**I79_011173 (Ankycorbin) in Cricetulus griseus [G3HKF3]**

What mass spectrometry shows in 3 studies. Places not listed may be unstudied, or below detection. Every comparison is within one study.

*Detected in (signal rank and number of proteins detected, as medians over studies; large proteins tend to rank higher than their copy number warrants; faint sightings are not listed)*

• CHO-K1 cells [rank 1600 of 4400 (3 studies, 900 to 1700)]
• CHO-K1GS cells [rank 1800 of 4700 (1 study)]

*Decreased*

• stationary phase (168 h) vs exponential growth phase (96 h), in non-antibody-producing CHO-K1GS cells grown in shake-flask culture: 1.5x (n=4)